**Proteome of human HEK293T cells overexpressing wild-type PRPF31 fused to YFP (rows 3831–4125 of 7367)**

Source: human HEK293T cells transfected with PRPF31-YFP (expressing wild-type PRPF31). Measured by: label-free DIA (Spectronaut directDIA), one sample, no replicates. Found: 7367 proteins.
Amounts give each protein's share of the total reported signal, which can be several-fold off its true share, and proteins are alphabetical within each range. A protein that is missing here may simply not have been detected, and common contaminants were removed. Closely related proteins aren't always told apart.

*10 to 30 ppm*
ACSF3 (Malonate--CoA ligase ACSF3, mitochondrial)
ACTMAP (Actin maturation protease)
ADA (Adenosine deaminase)
AFF4 (AF4/FMR2 family member 4)
ALAD (Delta-aminolevulinic acid dehydratase)
ALG14 (UDP-N-acetylglucosamine transferase subunit ALG14)
ANAPC4 (Anaphase-promoting complex subunit 4)
ANLN (Anillin)
APLP2 (Amyloid beta precursor like protein 2)
APP (Amyloid-beta precursor protein)
ARHGAP5 (Rho GTPase-activating protein 5)
ARL5B (ADP-ribosylation factor-like protein 5B)
ATAD2 (ATPase family AAA domain-containing protein 2)
ATP6V0A2 (V-type proton ATPase 116 kDa subunit a 2)
ATP6V1F (V-type proton ATPase subunit F)
AURKA (Aurora kinase A)
BAG5 (BAG family molecular chaperone regulator 5)
BLM (RecQ-like DNA helicase BLM)
BLOC1S1 (Biogenesis of lysosome-related organelles complex 1 subunit 1)
BRD1 (Bromodomain-containing protein 1)
BRIP1 (Fanconi anemia group J protein)
C11orf68 (UPF0696 protein C11orf68)
C1D (Nuclear nucleic acid-binding protein C1D)
C1orf52 (UPF0690 protein C1orf52)
C2CD5 (C2 domain-containing protein 5)
C3orf33 (Protein C3orf33)
CADPS2 (Calcium-dependent secretion activator 2)
CAMSAP1 (Calmodulin-regulated spectrin-associated protein 1)
CAPN7 (Calpain-7)
CASP6 (Caspase-6)
CAVIN1 (Caveolae-associated protein 1)
CBX8 (Chromobox protein homolog 8)
CCDC138 (Coiled-coil domain-containing protein 138)
CCDC50 (Coiled-coil domain-containing protein 50)
CCDC59 (Thyroid transcription factor 1-associated protein 26)
CCDC85C (Coiled-coil domain-containing protein 85C)
CCDC93 (Coiled-coil domain-containing protein 93)
CCNH (Cyclin-H)
CD58 (Lymphocyte function-associated antigen 3)
CDH2 (Cadherin-2)
CHD3 (Chromodomain-helicase-DNA-binding protein 3)
CHD8 (Chromodomain-helicase-DNA-binding protein 8)
CHID1 (Chitinase domain-containing protein 1)
CHML (Rab proteins geranylgeranyltransferase component A 2)
CLIP1 (CAP-Gly domain-containing linker protein 1)
COG3 (Conserved oligomeric Golgi complex subunit 3)
COMMD9 (COMM domain-containing protein 9)
COQ6 (Ubiquinone biosynthesis monooxygenase COQ6, mitochondrial)
COQ7 (NADPH-dependent 3-demethoxyubiquinone 3-hydroxylase, mitochondrial)
CPAP (Centrosomal P4.1-associated protein)
CSNK1G3 (Casein kinase I isoform gamma-3)
CTH (Cystathionine gamma-lyase)
CTNNA2 (Catenin alpha-2)
CUL7 (Cullin-7)
CXorf38 (Uncharacterized protein CXorf38)
DAG1 (Dystroglycan 1)
DDB2 (DNA damage-binding protein 2)
DDX11 (ATP-dependent DNA helicase DDX11)
DEF6 (Differentially expressed in FDCP 6 homolog)
DGUOK (Deoxyguanosine kinase, mitochondrial)
DHODH (Dihydroorotate dehydrogenase (quinone), mitochondrial)
DMAP1 (DNA methyltransferase 1-associated protein 1)
DNA2 (DNA replication ATP-dependent helicase/nuclease DNA2)
DNAJC13 (DnaJ homolog subfamily C member 13)
DNMT3A (DNA (cytosine-5)-methyltransferase 3A)
DPY30 (Protein dpy-30 homolog)
DPYSL4 (Dihydropyrimidinase-related protein 4)
DROSHA (Ribonuclease 3)
DYRK1A (Dual specificity tyrosine-phosphorylation-regulated kinase 1A)
EAF1 (ELL-associated factor 1)
EIF4ENIF1 (Eukaryotic translation initiation factor 4E transporter)
ELAVL2 (ELAV-like protein 2)
ELL (RNA polymerase II elongation factor ELL)
ELMO2 (Engulfment and cell motility protein 2)
ENPP1 (Ectonucleotide pyrophosphatase/phosphodiesterase family member 1)
EP300 (Histone acetyltransferase p300)
EP400 (E1A-binding protein p400)
EPDR1 (Mammalian ependymin-related protein 1)
ERGIC2 (Endoplasmic reticulum-Golgi intermediate compartment protein 2)
ERO1B (ERO1-like protein beta)
ERVK3-1 (Endogenous retrovirus group K3 member 1)
ETHE1 (Persulfide dioxygenase ETHE1, mitochondrial)
EYA4 (Protein phosphatase EYA4)
EZH2 (Histone-lysine N-methyltransferase EZH2)
FAM120B (Constitutive coactivator of peroxisome proliferator-activated receptor gamma)
FAR1 (Fatty acyl-CoA reductase 1)
FBXO17 (F-box only protein 17)
FBXO28 (F-box only protein 28)
FNBP1 (Formin-binding protein 1)
FNDC3A (Fibronectin type-III domain-containing protein 3A)
FNTB (Protein farnesyltransferase subunit beta)
FSAF1 (40S small subunit processome assembly factor 1)
GALE (UDP-glucose 4-epimerase)
GBE1 (1,4-alpha-glucan-branching enzyme)
GEMIN7 (Gem-associated protein 7)
GFM2 (Ribosome-releasing factor 2, mitochondrial)
GINS2 (DNA replication complex GINS protein PSF2)
GOLM1 (Golgi membrane protein 1)
GPATCH1 (G patch domain-containing protein 1)
GPX1 (Glutathione peroxidase 1)
GRAMD1A (Protein Aster-A)
GRK2 (Beta-adrenergic receptor kinase 1)
GTF2A2 (Transcription initiation factor IIA subunit 2)
GTF2E2 (Transcription initiation factor IIE subunit beta)
GTSE1 (G2 and S phase-expressed protein 1)
HAUS3 (HAUS augmin-like complex subunit 3)
HDAC3 (Histone deacetylase 3)
HINT3 (Adenosine 5'-monophosphoramidase HINT3)
HIRIP3 (HIRA-interacting protein 3)
HMG20A (High mobility group protein 20A)
HOMER1 (Homer protein homolog 1)
HOOK3 (Protein Hook homolog 3)
HSD17B7 (3-keto-steroid reductase/17-beta-hydroxysteroid dehydrogenase 7)
HSPA12A (Heat shock 70 kDa protein 12A)
IFRD1 (Interferon-related developmental regulator 1)
INCENP (Inner centromere protein)
INPP5K (Inositol polyphosphate 5-phosphatase K)
INTS1 (Integrator complex subunit 1)
INTS4 (Integrator complex subunit 4)
INTS9 (Integrator complex subunit 9)
IRAK4 (Interleukin-1 receptor-associated kinase 4)
ISCU (Iron-sulfur cluster assembly enzyme ISCU)
ITSN1 (Intersectin-1)
KAT8 (Histone acetyltransferase KAT8)
KATNB1 (Katanin p80 WD40 repeat-containing subunit B1)
KHDRBS3 (KH domain-containing, RNA-binding, signal transduction-associated protein 3)
KIDINS220 (Kinase D-interacting substrate of 220 kDa)
KIF14 (Kinesin-like protein KIF14)
KIFAP3 (Kinesin-associated protein 3)
KMT2A (Histone-lysine N-methyltransferase 2A)
KNOP1 (Lysine-rich nucleolar protein 1)
KNSTRN (Small kinetochore-associated protein)
KPNA5 (Importin subunit alpha-6)
L1RE1 (LINE-1 retrotransposable element ORF1 protein)
L2HGDH (L-2-hydroxyglutarate dehydrogenase, mitochondrial)
LCMT2 (tRNA wybutosine-synthesizing protein 4)
LDB1 (LIM domain-binding protein 1)
LIMS1 (LIM and senescent cell antigen-like-containing domain protein 1)
LRRC8A (Volume-regulated anion channel subunit LRRC8A)
LSM12 (Protein LSM12)
LZTFL1 (Leucine zipper transcription factor-like protein 1)
MAN2A1 (Alpha-mannosidase 2)
MAP3K20 (Mitogen-activated protein kinase kinase kinase 20)
MAP3K7 (Mitogen-activated protein kinase kinase kinase 7)
MAP4K4 (Mitogen-activated protein kinase kinase kinase kinase 4)
MAP7D1 (MAP7 domain-containing protein 1)
MBD2 (Methyl-CpG-binding domain protein 2)
MCM3AP (Germinal-center associated nuclear protein)
MED17 (Mediator of RNA polymerase II transcription subunit 17)
MED27 (Mediator of RNA polymerase II transcription subunit 27)
MED6 (Mediator of RNA polymerase II transcription subunit 6)
MEX3B (RNA-binding protein MEX3B)
MLLT1 (Protein ENL)
MMGT1 (ER membrane protein complex subunit 5)
MOB2 (MOB kinase activator 2)
MPHOSPH8 (M-phase phosphoprotein 8)
MPP2 (MAGUK p55 subfamily member 2)
MTARC1 (Mitochondrial amidoxime-reducing component 1)
MTMR2 (Phosphatidylinositol-3,5-bisphosphate 3-phosphatase MTMR2)
MTMR9 (Myotubularin-related protein 9)
MYO18A (Unconventional myosin-XVIIIa)
NABP2 (SOSS complex subunit B1)
NCR3LG1 (Natural cytotoxicity triggering receptor 3 ligand 1)
NECAP1 (Adaptin ear-binding coat-associated protein 1)
NEDD4L (E3 ubiquitin-protein ligase NEDD4-like)
NEK3 (Serine/threonine-protein kinase Nek3)
NFKB1 (Nuclear factor NF-kappa-B p105 subunit)
NSMCE2 (E3 SUMO-protein ligase NSE2)
NTHL1 (Endonuclease III-like protein 1)
NUBP1 (Cytosolic Fe-S cluster assembly factor NUBP1)
OSBPL10 (Oxysterol-binding protein-related protein 10)
OTUD5 (OTU domain-containing protein 5)
PACC1 (Proton-activated chloride channel)
PAPSS2 (Bifunctional 3'-phosphoadenosine 5'-phosphosulfate synthase 2)
PCCB (Propionyl-CoA carboxylase beta chain, mitochondrial)
PDCD2 (Programmed cell death protein 2)
PEX14 (Peroxisomal membrane protein PEX14)
PEX3 (Peroxisomal biogenesis factor 3)
PEX5 (Peroxisomal targeting signal 1 receptor)
PFKFB2 (6-phosphofructo-2-kinase/fructose-2,6-bisphosphatase 2)
PHF10 (PHD finger protein 10)
PHF23 (PHD finger protein 23)
PHKA1 (Phosphorylase b kinase regulatory subunit alpha, skeletal muscle isoform)
PIBF1 (Progesterone-induced-blocking factor 1)
PIK3R1 (Phosphatidylinositol 3-kinase regulatory subunit alpha)
PKP2 (Plakophilin-2)
PLEKHA5 (Pleckstrin homology domain-containing family A member 5)
PMS1 (PMS1 protein homolog 1)
POLB (DNA polymerase beta)
POLG2 (DNA polymerase subunit gamma-2)
POLR3E (DNA-directed RNA polymerase III subunit RPC5)
PPFIA1 (Liprin-alpha-1)
PPIP5K2 (Inositol hexakisphosphate and diphosphoinositol-pentakisphosphate kinase 2)
PRKCA (Protein kinase C alpha type)
PRORP (Mitochondrial ribonuclease P catalytic subunit)
PROSER2 (Proline and serine-rich protein 2)
PTDSS2 (Phosphatidylserine synthase 2)
PYCR1 (Pyrroline-5-carboxylate reductase 1, mitochondrial)
PYM1 (Partner of Y14 and mago)
QPCTL (Glutaminyl-peptide cyclotransferase-like protein)
RABAC1 (Prenylated Rab acceptor protein 1)
RABGEF1 (Rab5 GDP/GTP exchange factor)
RAI14 (Ankycorbin)
RANGRF (Ran guanine nucleotide release factor)
RAPGEF6 (Rap guanine nucleotide exchange factor 6)
RASA1 (Ras GTPase-activating protein 1)
RBM7 (RNA-binding protein 7)
RBMX2 (RNA-binding motif protein, X-linked 2)
RBP1 (Retinol-binding protein 1)
RDH13 (Retinol dehydrogenase 13)
REEP6 (Receptor expression-enhancing protein 6)
RFK (Riboflavin kinase)
RICTOR (Rapamycin-insensitive companion of mTOR)
RNF113A (E3 ubiquitin-protein ligase RNF113A)
RNF114 (E3 ubiquitin-protein ligase RNF114)
RNF14 (E3 ubiquitin-protein ligase RNF14)
ROCK1 (Rho-associated protein kinase 1)
RPAIN (RPA-interacting protein)
RPAP1 (RNA polymerase II-associated protein 1)
RRM2B (Ribonucleoside-diphosphate reductase subunit M2 B)
RRP36 (Ribosomal RNA processing protein 36 homolog)
RTL8A (Retrotransposon Gag-like protein 8A)
RUSF1 (RUS family member 1)
SAC3D1 (SAC3 domain-containing protein 1)
SAP130 (Histone deacetylase complex subunit SAP130)
SDHAF3 (Succinate dehydrogenase assembly factor 3, mitochondrial)
SDR39U1 (Epimerase family protein SDR39U1)
SEC24D (Protein transport protein Sec24D)
SELENOO (Protein adenylyltransferase SelO, mitochondrial)
SERINC1 (Serine incorporator 1)
SETD7 (Histone-lysine N-methyltransferase SETD7)
SGF29 (SAGA-associated factor 29)
SKP2 (S-phase kinase-associated protein 2)
SLC1A4 (Neutral amino acid transporter A)
SLC25A15 (Mitochondrial ornithine transporter 1)
SLC25A20 (Mitochondrial carnitine/acylcarnitine carrier protein)
SLC30A9 (Proton-coupled zinc antiporter SLC30A9, mitochondrial)
SMAD5 (Mothers against decapentaplegic homolog 5)
SMC5 (Structural maintenance of chromosomes protein 5)
SMG5 (Nonsense-mediated mRNA decay factor SMG5)
SMG9 (Nonsense-mediated mRNA decay factor SMG9)
SPAG5 (Sperm-associated antigen 5)
SPATS2 (Spermatogenesis-associated serine-rich protein 2)
SRBD1 (S1 RNA-binding domain-containing protein 1)
SRGAP2 (SLIT-ROBO Rho GTPase-activating protein 2)
SSBP4 (Single-stranded DNA-binding protein 4)
STIM1 (Stromal interaction molecule 1)
STK3 (Serine/threonine-protein kinase 3)
STX12 (Syntaxin-12)
STX16 (Syntaxin-16)
STX4 (Syntaxin-4)
STX8 (Syntaxin-8)
SUDS3 (Sin3 histone deacetylase corepressor complex component SDS3)
SUN1 (SUN domain-containing protein 1)
TAF2 (Transcription initiation factor TFIID subunit 2)
TAF7 (Transcription initiation factor TFIID subunit 7)
TARBP1 (tRNA (guanosine(18)-2'-O)-methyltransferase TARBP1)
TBC1D24 (TBC1 domain family member 24)
TBC1D9B (TBC1 domain family member 9B)
TBP (TATA-box-binding protein)
TDP1 (Tyrosyl-DNA phosphodiesterase 1)
TIMM17B (Mitochondrial import inner membrane translocase subunit Tim17-B)
TM2D3 (TM2 domain-containing protein 3)
TMEM165 (Putative divalent cation/proton antiporter TMEM165)
TMEM30A (Cell cycle control protein 50A)
TNKS1BP1 (182 kDa tankyrase-1-binding protein)
TNRC6C (Trinucleotide repeat-containing gene 6C protein)
TOR1B (Torsin-1B)
TPBG (Trophoblast glycoprotein)
TRAF2 (TNF receptor-associated factor 2)
TRAPPC13 (Trafficking protein particle complex subunit 13)
TRAPPC6B (Trafficking protein particle complex subunit 6B)
TTI1 (TELO2-interacting protein 1 homolog)
UAP1L1 (UDP-N-acetylhexosamine pyrophosphorylase-like protein 1)
UBQLN4 (Ubiquilin-4)
UBR2 (E3 ubiquitin-protein ligase UBR2)
UBXN6 (UBX domain-containing protein 6)
UCKL1 (Uridine-cytidine kinase-like 1)
USP3 (Ubiquitin carboxyl-terminal hydrolase 3)
VARS2 (Valine--tRNA ligase, mitochondrial)
VCPIP1 (Deubiquitinating protein VCPIP1)
VMA21 (Vacuolar ATPase assembly integral membrane protein VMA21)
VPS26B (Vacuolar protein sorting-associated protein 26B)
WASHC4 (WASH complex subunit 4)
WRAP53 (Telomerase Cajal body protein 1)
XPO4 (Exportin-4)
ZC3H7A (Zinc finger CCCH domain-containing protein 7A)
ZC3H7B (Zinc finger CCCH domain-containing protein 7B)
ZCCHC8 (Zinc finger CCHC domain-containing protein 8)
ZFAND6 (AN1-type zinc finger protein 6)
ZFYVE16 (Zinc finger FYVE domain-containing protein 16)
ZHX2 (Zinc fingers and homeoboxes protein 2)
ZNF281 (Zinc finger protein 281)
ZNF703 (Zinc finger protein 703)
ZWILCH (Protein zwilch homolog)